== Sus scrofa XP_020938530.1, EH domain-containing protein 1 ==

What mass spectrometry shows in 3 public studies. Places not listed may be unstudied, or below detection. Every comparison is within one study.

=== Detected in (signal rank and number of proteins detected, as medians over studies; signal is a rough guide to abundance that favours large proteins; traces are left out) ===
skeletal muscle | rank 350 of 1800 (2 studies, 310 to 390)
skeletal muscle (thigh) | rank 360 of 1700 (1 study)
skeletal muscle (upper arm) | rank 360 of 1600 (1 study)
biceps femoris muscle | rank 320 of 910 (1 study)
muscle satellite cells | rank 560 of 2700 (1 study)
triceps brachii muscle | rank 350 of 950 (1 study)
heart | rank 590 of 1300 (2 studies, 580 to 600)

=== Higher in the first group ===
satellite cells isolated from skeletal muscle of 3-day-old pigs and expanded in culture; differentiated vs proliferating, DMD: 1.6× (n=4)
skeletal muscle of domestic pigs; DMD exon 52 deletion vs wild type, 4 months old: 1.9× (n=4)
skeletal muscle of domestic pigs; DMD exon 52 deletion vs wild type, older than 6 months: 2.9× (n=2)